Sus scrofa A0A4X1W4W4 (Ig-like domain-containing protein)

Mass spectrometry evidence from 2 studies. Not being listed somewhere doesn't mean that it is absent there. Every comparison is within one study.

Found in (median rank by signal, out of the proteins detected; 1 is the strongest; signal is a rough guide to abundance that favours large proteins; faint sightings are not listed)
  artery	rank 53 of 2100 (1 study)
  pituitary gland	rank 460 of 6400 (1 study)

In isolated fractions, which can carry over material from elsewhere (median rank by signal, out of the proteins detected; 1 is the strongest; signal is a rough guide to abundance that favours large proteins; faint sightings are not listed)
  artery, decellularized extracellular matrix	rank 61 of 2400 (1 study)